# Baz2b Bromodomain adjacent to zinc finger domain, 2B in Rattus norvegicus

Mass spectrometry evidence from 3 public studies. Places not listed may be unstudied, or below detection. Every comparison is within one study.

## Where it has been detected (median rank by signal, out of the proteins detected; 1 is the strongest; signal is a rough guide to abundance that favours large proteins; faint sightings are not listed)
* INS-1E cells	rank 4400 of 10000 (1 study)
* heart primordium	rank 4900 of 7200 (1 study)

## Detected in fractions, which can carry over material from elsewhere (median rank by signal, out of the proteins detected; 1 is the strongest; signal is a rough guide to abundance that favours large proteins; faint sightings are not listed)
* INS-1E cells, nucleus	rank 2300 of 9300 (1 study)
* INS-1E cells, membranes	rank 2700 of 9300 (1 study)

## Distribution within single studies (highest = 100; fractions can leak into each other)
* fractions of INS-1E cells: nucleus 100, membranes 69, whole 35

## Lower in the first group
* rat INS-1E insulinoma cells | thapsigargin 200 nM (24 h) vs untreated | 1.3-fold (n=2)

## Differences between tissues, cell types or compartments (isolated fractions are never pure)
* Rattus norvegicus INS-1E cells | membrane fraction vs total lysate | 1.6-fold higher (n=3)
* Rattus norvegicus INS-1E cells | nucleus vs total lysate | 2.7-fold higher (n=3)